## ALF4, Aberrant root formation protein 4 in Arabidopsis thaliana [Q84VX3]

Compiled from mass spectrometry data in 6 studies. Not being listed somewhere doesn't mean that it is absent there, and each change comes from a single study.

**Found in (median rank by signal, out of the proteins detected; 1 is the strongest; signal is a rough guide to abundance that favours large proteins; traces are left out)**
  seed	rank 3500 of 7800 (1 study)
  seedling	rank 3800 of 6100 (1 study)

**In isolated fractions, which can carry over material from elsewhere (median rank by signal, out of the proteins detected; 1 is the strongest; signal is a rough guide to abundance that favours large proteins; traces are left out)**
  cell suspension culture, soluble fraction	rank 1600 of 6000 (1 study)

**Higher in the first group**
  Arabidopsis thaliana plants; nitrogen starvation vs control with nitrogen, in atg8 nine-gene mutant: 1.5-fold (n=4)

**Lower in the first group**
  roots of 11-day-old Arabidopsis thaliana seedlings; 10 mM KNO3 vs 1 mM KNO3, in Col-0 wild type: 1.6-fold (n=4)
  seeds of Arabidopsis thaliana accession Cvi-0; imbibed (48 h) vs after-ripened seeds, monosomal fraction: 2.7-fold (n=3)